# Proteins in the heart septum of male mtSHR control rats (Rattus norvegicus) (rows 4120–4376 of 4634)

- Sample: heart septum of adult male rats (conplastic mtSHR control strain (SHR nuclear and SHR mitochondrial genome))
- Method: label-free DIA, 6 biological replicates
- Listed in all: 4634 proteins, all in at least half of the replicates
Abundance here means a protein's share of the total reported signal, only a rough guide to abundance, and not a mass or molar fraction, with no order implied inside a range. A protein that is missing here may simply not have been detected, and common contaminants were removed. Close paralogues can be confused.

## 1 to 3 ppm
- Ig-like domain-containing protein (AABR07065782.1) [F1LWD0]
- L-aminoadipate-semialdehyde dehydrogenase-phosphopantetheinyl transferase (Aasdhppt) [B2RYJ4]
- Acyl-CoA dehydrogenase family member 11 (Acad11) [B3DMA2]
- Acetyl-CoA acetyltransferase, cytosolic (Acat2) [Q5XI22]
- 1-acylglycerol-3-phosphate O-acyltransferase 5 (Agpat5) [G3V965]
- Cytosolic carboxypeptidase 1 (Agtpbp1) [G3V8G1]
- A-kinase anchor protein 13 (Akap13) [F1M3G7]
- A-kinase anchor protein 8 (Akap8) [Q63014]
- A-kinase anchoring protein 8 like (Akap8l) [Q5U306]
- Ankyrin repeat and LEM domain-containing protein 2 (Ankle2) [Q7TP65]
- Ankyrin repeat domain 13a (Ankrd13a) [A0A8I5ZL63]
- Ankyrin repeat domain 28 (Ankrd28) [A0A8I5ZRD0]
- Apoptotic protease-activating factor 1 (Apaf1) [Q9EPV5]
- ADP-ribosylation factor GTPase-activating protein 1 (Arfgap1) [Q62848]
- ADP-ribosylation factor GTPase-activating protein 3 (Arfgap3) [Q4KLN7]
- ADP-ribosylation factor-related protein 1 (Arfrp1) [Q63055]
- Rho GTPase-activating protein 35 (Arhgap35) [P81128]
- Activating signal cointegrator 1 complex subunit 2 (Ascc2) [A0A8I6ANY1]
- Ubiquitin-like protein ATG12 (Atg12) [Q2TBJ5]
- Ubiquitin-like modifier-activating enzyme ATG7 (Atg7) [Q641Y5]
- ATP synthase subunit C lysine N-methyltransferase (Atpsckmt) [D3ZLY0]
- Beta-1,4-galactosyltransferase (B4galt7) [F7ETN7]
- Beclin-1 (Becn1) [Q91XJ1]
- BLOC-1-related complex subunit 6 (Borcs6) [Q66H43]
- Lys-63-specific deubiquitinase BRCC36 (Brcc3) [B2RYM5]
- Butyrophilin like 10 (Btnl10) [D3Z841]
- Cell adhesion molecule 3 (Cadm3) [Q1WIM3]
- Caspase recruitment domain family, member 6 (Card6) [A0A8I6GLM7]
- Cask-interacting protein 2 (Caskin2) [D4A9T0]
- Caspase-6 (Casp6) [O35397]
- Cytosolic arginine sensor for mTORC1 subunit 2 (Castor2) [G3V665]
- Coiled-coil domain containing 6 (Ccdc6) [D4AEK9]
- Cell cycle progression 1 (Ccpg1) [A0A8I5ZKK0]
- Cell division cycle 23 (Cdc23) [A0A8I6ANL9]
- Parafibromin (Cdc73) [Q4V8C8]
- Cyclin-dependent kinase 11B (Cdk11b) [P46892]
- Mitochondrial tRNA methylthiotransferase CDK5RAP1 (Cdk5rap1) [Q9JLH6]
- Cyclin-dependent kinase 9 (Cdk9) [Q641Z4]
- Cyclin-dependent kinase inhibitor 2C (Cdkn2c) [Q8R5G4]
- Complement factor H-related 2 (Cfhr2) [A0A8I6ATZ0]
- Charged multivesicular body protein 6 (Chmp6) [D3ZDR2]
- C-type lectin domain family 3, member B (Clec3b) [D3ZUU6]
- Chymase (Cma1) [P50339]
- Calponin (Cnn2) [D3ZRX9]
- Consortin, connexin sorting protein (Cnst) [A0A8I5ZKG8]
- Conserved oligomeric Golgi complex subunit 1 (Cog1) [A0A8I6AFV4]
- Conserved oligomeric Golgi complex subunit 6 (Cog6) [Q68FP9]
- Conserved oligomeric Golgi complex subunit 7 (Cog7) [Q3T1G7]
- COMM domain-containing protein 1 (Commd1) [A0A8I6A5I4]
- Cytochrome c oxidase subunit 4 isoform 2, mitochondrial (Cox4i2) [Q91Y94]
- Cytochrome c oxidase subunit 7B, mitochondrial (Cox7b) [P80431]
- Carboxypeptidase E (Cpe) [P15087]
- Cytoplasmic polyadenylation element binding protein 4 (Cpeb4) [A0A0G2K3Y6]
- Cleavage stimulation factor subunit 1 (Cstf1) [Q5BJQ6]
- Spliceosome-associated protein CWC15 homolog (Cwc15) [Q5BJP2]
- Cytochrome P450 4F6 (Cyp4f6) [P51871]
- DNA damage inducible 1 homolog 2 (Ddi2) [A0A8I5Y0Y2]
- RNA helicase (Ddx50) [A0A8I6AUH3]
- Dehydrogenase/reductase 1 (Dhrs1) [Q6AXY8]
- Dmx-like 1 (Dmxl1) [A0A8I5ZU67]
- DnaJ homolog subfamily C member 16 (Dnajc16) [Q5FVM7]
- Dynamin-1 (Dnm1) [P21575]
- Dedicator of cytokinesis 6 (Dock6) [A0A8I6ANH8]
- Dedicator of cytokinesis protein 9 (Dock9) [Q63603]
- Dipeptidyl peptidase 9 (Dpp9) [A0A8I6GBE0]
- E3 ubiquitin-protein ligase (Dtx3l) [D3Z8X6]
- Dual specificity phosphatase 29 (Dusp29) [P0C595]
- Endothelin-converting enzyme 1 (Ece1) [P42893]
- Enhancer of mRNA-decapping protein 3 (Edc3) [F1M7Z1]
- Eukaryotic elongation factor 2 kinase (Eef2k) [P70531]
- EH domain binding protein 1 (Ehbp1) [F1LVX2]
- Engulfment and cell motility 1 (Elmo1) [D3ZY46]
- Elongator complex protein 5 (Elp5) [Q6IUP3]
- Elongator complex protein 6 (Elp6) [B2RYG8]
- EMAP like 4 (Eml4) [A0A0G2K2Z0]
- GB1/RHD3-type G domain-containing protein (ENSRNOG00000066766) [A0A8I5YC51]
- Ig-like domain-containing protein (ENSRNOG00000068381) [A0A8I6A7L1]
- ETS transcription factor ERG (Erg) [A0A8I5ZMT0]
- Endoplasmic reticulum lectin (Erlec1) [D3ZF97]
- Exosome complex component 10 (Exosc10) [D4A1X2]
- Coagulation factor XI (F11) [A0A0G2K4I9]
- Family with sequence similarity 120C (Fam120c) [A0A8I6A052]
- Fibrillin 2 (Fbn2) [F1M5Q4]
- F-box only protein 3 (Fbxo3) [D4ABP9]
- Ficolin-1 (Fcn1) [Q9WTS8]
- FGGY carbohydrate kinase domain containing (Fggy) [F1LSP9]
- Filamin A interacting protein 1-like (Filip1l) [D4A900]
- peptidylprolyl isomerase (Fkbp10) [Q5U2V1]
- Formin-binding protein 1 (Fnbp1) [Q8R511]
- Formin-binding protein 1-like (Fnbp1l) [Q2HWF0]
- N-acetylgalactosamine-6-sulfatase (Galns) [Q32KJ6]
- Polypeptide N-acetylgalactosaminyltransferase 1 (Galnt1) [Q10473]
- Neuromodulin (Gap43) [P07936]
- ADP-ribosylation factor-binding protein GGA3 (Gga3) [A0A0G2JV04]
- GTPase, IMAP family member 1 (Gimap1) [A0A8I5YC01]
- Glycerate kinase (Glyctk) [Q0VGK3]
- Golgi integral membrane protein 4 (Golim4) [Q5BJK8]
- Golgi SNAP receptor complex member 1 (Gosr1) [Q62931]
- Glycosylphosphatidylinositol anchored high density lipoprotein binding protein 1 (Gpihbp1) [D3ZZL5]
- Growth factor receptor-bound protein 10 (Grb10) [P0CE43]
- Beta-glucuronidase (Gusb) [P06760]
- Haloacid dehalogenase like hydrolase domain containing 5 (Hdhd5) [A0A8I6A520]
- Hemicentin 2 (Hmcn2) [A0A8I5ZQ55]
- High mobility group nucleosome-binding domain-containing protein 5 (Hmgn5) [B4F777]
- Heat shock 70 kDa protein 14 (Hspa14) [Q6AYB4]
- Serine protease HTRA1 (Htra1) [Q9QZK5]
- Huntingtin (Htt) [P51111]
- Integrin-linked kinase-associated serine/threonine phosphatase 2C (Ilkap) [Q9Z1Z6]
- Inositol polyphosphate-4-phosphatase type I A (Inpp4a) [Q62784]
- Integrator complex subunit 3 (Ints3) [D3ZUT9]
- Integrin alpha 3 variant A (Itga3) [D3ZCG9]
- Kelch repeat and BTB domain containing 12 (Kbtbd12) [D3ZQ37]
- Kelch domain containing 7A (Klhdc7a) [M0R439]
- Importin subunit alpha-6 (Kpna5) [Q56R16]
- La ribonucleoprotein 4B (Larp4b) [D3ZF45]
- LETM1 domain containing 1 (Letmd1) [G3V996]
- Limbic system-associated membrane protein (Lsamp) [Q62813]
- Membrane-associated guanylate kinase, WW and PDZ domain-containing protein 1 (Magi1) [Q4L1J4]
- alpha-1,2-Mannosidase (Man1a1) [G3V9N9]
- alpha-1,2-Mannosidase (Man1c1) [D3Z979]
- Alpha-mannosidase (Man2a2) [A0A0G2JWG1]
- Amine oxidase [flavin-containing] B (Maob) [P19643]
- Mitogen-activated protein kinase kinase kinase kinase 5 (Map4k5) [D3ZHL6]
- Methyl-CpG binding domain protein 2 (Mbd2) [D4A986]
- Lysophospholipid acyltransferase 7 (Mboat7) [G3V7N6]
- MCC regulator of WNT signaling pathway (Mcc) [A0A0G2K098]
- Mitochondrial calcium uniporter regulator 1 (Mcur1) [D3ZEJ2]
- Myocyte-specific enhancer factor 2D (Mef2d) [O89038]
- [F-actin]-monooxygenase MICAL1 (Mical1) [D3ZBP4]
- Ubiquitin carboxyl-terminal hydrolase (Mindy2) [D3ZWA1]
- E3 ubiquitin-protein ligase makorin-2 (Mkrn2) [Q5XI23]
- Adenylyltransferase and sulfurtransferase MOCS3 (Mocs3) [D4A8L5]
- Motile sperm domain containing 2 (Mospd2) [A0A0G2K8D1]
- Myosin phosphatase Rho-interacting protein (Mprip) [Q9ERE6]
- MORF4 family-associated protein 1 (Mrfap1) [Q5M820]
- S-methyl-5'-thioadenosine phosphorylase (Mtap) [A0A0G2K583]
- Methionyl-tRNA formyltransferase, mitochondrial (Mtfmt) [Q5I0C5]
- Myotubularin-related protein 12 (Mtmr12) [Q5FVM6]
- Protein MTO1 homolog, mitochondrial (Mto1) [F1LYH3]
- Matrix remodeling-associated protein 8 (Mxra8) [Q5XI43]
- Myoferlin (Myof) [A0A8I5ZNP5]
- N(alpha)-acetyltransferase 38, NatC auxiliary subunit (Naa38) [G3V785]
- Arylamine N-acetyltransferase 1 (Nat1) [P50297]
- Nuclear receptor coactivator 5 (Ncoa5) [D3ZEI6]
- Protein NDRG3 (Ndrg3) [Q6AYR2]
- Negative elongation factor complex member B (Nelfb) [D4ACV0]
- Sialidase-3 (Neu3) [Q99PW5]
- Neurofibromin (Nf1) [P97526]
- N-myc (and STAT) interactor (Nmi) [A0A8I6A371]
- Nucleolar and coiled-body phosphoprotein 1 (Nolc1) [P41777]
- N-acetylneuraminate lyase (Npl) [Q66H59]
- Atrial natriuretic peptide receptor 3 (Npr3) [P41740]
- Glucocorticoid receptor (Nr3c1) [P06536]
- tRNA (cytosine(34)-C(5))-methyltransferase (Nsun2) [D4A3S8]
- 5', 3'-nucleotidase, cytosolic (Nt5c) [D3ZWR1]
- Nuclear pore complex protein Nup107 (Nup107) [P52590]
- Nucleoporin 160 (Nup160) [D3ZBL6]
- Nucleoporin NUP188 (Nup188) [F1LRC6]
- Nuclear pore membrane glycoprotein 210 (Nup210) [P11654]
- O-acyl-ADP-ribose deacylase 1 (Oard1) [A0A0G2K831]
- Olfactomedin-like protein 1 (Olfml1) [Q66H86]
- P2X purinoceptor 4 (P2rx4) [P51577]
- Polyamine oxidase (Paox) [D3Z8W0]
- Poly [ADP-ribose] polymerase (Parp10) [A0A8I6AH37]
- Poly (ADP-ribose) polymerase family, member 12 (Parp12) [D4A3V3]
- Poly [ADP-ribose] polymerase (Parp14) [F1LZ05]
- PAXX, non-homologous end joining factor (Paxx) [A0A8I6A089]
- Protocadherin 7 (Pcdh7) [A6IJE8]
- Pericentrin (Pcnt) [D3ZMY8]
- Proprotein convertase subtilisin/kexin type 6 (Pcsk6) [Q63415]
- Programmed cell death protein 2 (Pdcd2) [P47816]
- Sister chromatid cohesion protein PDS5 homolog A (Pds5a) [A4L9P7]
- Sister chromatid cohesion protein PDS5 homolog B (Pds5b) [Q6TRW4]
- Pyridoxal-dependent decarboxylase domain containing 1 (Pdxdc1) [A0A0G2K8S0]
- Peroxisome assembly protein 12 (Pex12) [O88177]
- Phosphoinositide-3-kinase adaptor protein 1 (Pik3ap1) [F1M784]
- Phosphoinositide 3-kinase regulatory subunit 4 (Pik3r4) [P0C0R5]
- Type 1 phosphatidylinositol 4,5-bisphosphate 4-phosphatase (Pip4p1) [Q5PPM8]
- Phosphatidylinositol 4-phosphate 5-kinase type-1 alpha (Pip5k1a) [D3ZSI8]
- Phosphatidylinositol 4-phosphate 5-kinase type-1 gamma (Pip5k1c) [Q5I6B8]
- Membrane-associated phosphatidylinositol transfer protein 1 (Pitpnm1) [Q5U2N3]
- Pleckstrin (Plek) [Q4KM33]
- Pleckstrin homology domain containing A5 (Plekha5) [E9PTG5]
- Peptidase M20 domain containing 1 (Pm20d1) [F1M0Q9]
- Protein O-glucosyltransferase 1 (Poglut1) [G3V9D0]
- DNA-directed RNA polymerases I, II, and III subunit RPABC1 (Polr2e) [B0BNE2]
- PTPRF interacting protein alpha 1 (Ppfia1) [D3ZZ81]
- Protein phosphatase 1E (Ppm1e) [Q80Z30]
- Neurabin-2 (Ppp1r9b) [O35274]
- Serine/threonine-protein phosphatase 2A 56 kDa regulatory subunit beta isoform (Ppp2r5b) [Q80W83]
- Proline dehydrogenase (Prodh) [F1MAR6]
- PrdX deacylase domain-containing protein 1 (Prorsd1) [A6JQB4]
- Phosphoribosyl transferase domain containing 1 (Prtfdc1) [A0A8I6GKT2]
- Prostaglandin G/H synthase 1 (Ptgs1) [Q63921]
- Ras-related protein Rab-7L1 (Rab29) [Q63481]
- RAD21 cohesin complex component (Rad21) [Q4KLH7]
- DNA repair protein RAD50 (Rad50) [Q9JIL8]
- mRNA export factor (Rae1) [Q3SWS8]
- Ankycorbin (Rai14) [Q5U312]
- Ral GTPase-activating protein subunit alpha-1 (Ralgapa1) [O55007]
- RB binding protein 5, histone lysine methyltransferase complex subunit (Rbbp5) [D3ZC01]
- RNA binding protein fox-1 homolog 2 (Rbfox2) [A1A5R1]
- RNA binding motif protein 15 (Rbm15) [M0R3Z8]
- Receptor expression-enhancing protein (Reep1) [A0A8I6AD43]
- Ig-like domain-containing protein (RGD1561722) [A0A8I5ZPH3]
- RGD1565685 protein (RGD1565685) [B1WBZ6]
- E3 ubiquitin-protein ligase BRE1B (Rnf40) [Q8CJB9]
- Ribosome production factor 2 homolog (Rpf2) [B0BN82]
- Ribosomal L1 domain-containing protein 1 (Rsl1d1) [Q7TQ86]
- RUS family member 1 (Rusf1) [Q499P8]
- Retinoic acid receptor RXR-beta (Rxrb) [P49743]
- Protein S100-A11 (S100a11) [Q6B345]
- U4/U6.U5 tri-snRNP-associated protein 1 (Sart1) [Q5XIW8]
- SET binding factor 1 (Sbf1) [M0RAP5]
- SR-related and CTD-associated factor 4 (Scaf4) [Q63627]
- Stromal cell derived factor 2 (Sdf2) [D4A4H5]
- SEC14-like protein 2 (Sec14l2) [Q99MS0]
- SEC24 homolog A, COPII coat complex component (Sec24a) [D3ZZA8]
- Semaphorin 3B (Sema3b) [D3ZHJ3]
- Semaphorin 7A (John Milton Hagen blood group) (Sema7a) [D3ZQP6]
- Protein SERAC1 (Serac1) [A0A8I6B543]
- Secretion regulating guanine nucleotide exchange factor (Sergef) [D3ZN16]
- Leucine-rich repeat protein SHOC-2 (Shoc2) [Q6AYI5]
- Solute carrier family 22 member 3 (Slc22a3) [O88446]
- Sodium/hydrogen exchanger 6 (Slc9a6) [D3ZJ86]
- Cohesin subunit SA (Stag1) [A0A8I6ADB5]
- STAM-binding protein (Stambp) [Q8R424]
- Double-stranded RNA-binding protein Staufen homolog 2 (Stau2) [Q68SB1]
- Metalloreductase STEAP3 (Steap3) [Q5RKL5]
- TBC1 domain family member 1 (Tbc1d1) [A0A8I5ZMX5]
- TBC1 domain family, member 15 (Tbc1d15) [F7EZ89]
- TBC1 domain family, member 2B (Tbc1d2b) [A0A8I6ALB6]
- TBC1 domain family, member 5 (Tbc1d5) [A0A0G2K712]
- Treacle ribosome biogenesis factor 1 (Tcof1) [D4A206]
- Testis expressed 2 (Tex2) [G3V9L1]
- TGF-beta receptor type-2 (Tgfbr2) [P38438]
- Tumor necrosis factor alpha-induced protein 8 (Tnfaip8) [A0A0G2K2P3]
- exodeoxyribonuclease III (Trex1) [Q5BK16]
- RING-type E3 ubiquitin transferase (Trim32) [Q66H79]
- Thyroid hormone receptor interactor 11 (Trip11) [D4ABD7]
- Tubulin--tyrosine ligase (Ttl) [Q9QXJ0]
- HECT-type E3 ubiquitin transferase (Ube3b) [A0A0G2K0E7]
- Serine/threonine-protein kinase (Ulk1) [D3ZMG0]
- Uracil phosphoribosyltransferase homolog (Uprt) [A0A8I6G3Q5]
- Upregulator of cell proliferation (Urgcp) [A0A096MJ37]
- Protein VAC14 homolog (Vac14) [Q80W92]
- Valine--tRNA ligase, mitochondrial (Vars2) [Q6MG21]
- Vesicle amine transport 1-like (Vat1l) [M0R3N4]
- Deubiquitinating protein VCPIP1 (Vcpip1) [Q8CF97]
- Vanin 3 (Vnn3) [D4A183]
- VPS37A subunit of ESCRT-I (Vps37a) [A6JPV3]
- Syndetin (Vps50) [F1LSG8]
- Vacuolar protein sorting-associated protein 51 homolog (Vps51) [F1M4I4]
- WD repeat-containing protein 44 (Wdr44) [Q9R037]
- Exportin-4 (Xpo4) [D3ZQI6]
- Exportin 5 (Xpo5) [A0A8I6AKL8]
- RNA helicase (Ythdc2) [A0A8I5ZKH1]